== Kif1bp, hypothetical protein LOC606294 in Rattus norvegicus [G3V614] ==

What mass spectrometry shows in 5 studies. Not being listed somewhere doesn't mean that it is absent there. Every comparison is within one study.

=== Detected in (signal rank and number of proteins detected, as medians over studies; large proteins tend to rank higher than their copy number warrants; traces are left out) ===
heart left ventricle	no. 2200 of 3300 (1 study)
neurointermediate lobe of pituitary	no. 3400 of 7000 (1 study)
heart	no. 3500 of 6700 (1 study)
right atrium	no. 3400 of 5700 (1 study)
right ventricle	no. 3300 of 5300 (1 study)
left atrium	no. 3400 of 5600 (1 study)
left ventricle	no. 3300 of 5400 (1 study)

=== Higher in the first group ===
membrane-enriched fraction of rat L6 myoblast cell line differentiated into myotubes; 3 days of differentiation vs undifferentiated myoblasts: 1.4-fold (n=3)
membrane-enriched fraction of rat L6 myoblast cell line differentiated into myotubes; 7-day myotubes vs undifferentiated myoblasts: 1.6-fold (n=3)